Glycyl-glycine endopeptidase LytM (lytM), Staphylococcus aureus

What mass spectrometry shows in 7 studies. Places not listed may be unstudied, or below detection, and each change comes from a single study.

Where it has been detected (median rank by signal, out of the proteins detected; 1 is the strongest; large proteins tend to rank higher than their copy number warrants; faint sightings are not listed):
* cultured cells — rank 850 of 1500 (2 studies, 720 to 980)

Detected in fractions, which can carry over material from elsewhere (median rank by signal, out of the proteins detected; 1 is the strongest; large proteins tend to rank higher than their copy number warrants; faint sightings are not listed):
* cultured cells, culture medium — rank 63 of 800 (3 studies, 39 to 100)

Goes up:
* sorafenib (1.5 µM) vs DMSO — culture supernatant of Staphylococcus aureus NCTC 8325 cells — 2.5-fold (n=4)
* crizotinib (0.5x MIC, 1 h) vs untreated — S. aureus Newman cultured in TSB — 3.8-fold (n=3)
* crizotinib (0.5x MIC, 2 h) vs untreated — S. aureus Newman cultured in TSB — 8.7-fold (n=3)
* 6 µM L15 (5 h) vs DMSO — Staphylococcus aureus USA300 Lac (JE2) cells — 5.8-fold (n=4)
* growth in milk vs growth on bovine serum — Staphylococcus aureus JE2 (MRSA) cultures grown on agar — 9-fold (n=5)

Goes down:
* 6 h vs 3 h of growth — cells of Staphylococcus aureus USA300 LAC grown in TSB — 2.2-fold (n=4)
* 16 h vs 3 h of growth — cells of Staphylococcus aureus USA300 LAC grown in TSB — 4.9-fold (n=4)
* 16 h vs 3 h of growth — secreted proteins from Staphylococcus aureus USA300 LAC cultures grown in TSB — 5.2-fold (n=4)
* growth on bovine serum vs growth on BHI — Staphylococcus aureus JE2 (MRSA) cultures grown on agar — 8.6-fold (n=5)